# FAS, Tumor necrosis factor receptor superfamily member 6 in Sus scrofa

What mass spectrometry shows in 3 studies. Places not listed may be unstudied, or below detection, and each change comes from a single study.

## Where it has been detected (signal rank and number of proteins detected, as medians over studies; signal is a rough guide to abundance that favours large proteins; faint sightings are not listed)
  peripheral blood mononuclear cells	no. 1500 of 2800 (1 study)
  pancreas	no. 4100 of 6900 (1 study)
  pancreatic ductal organoids	no. 5000 of 8300 (1 study)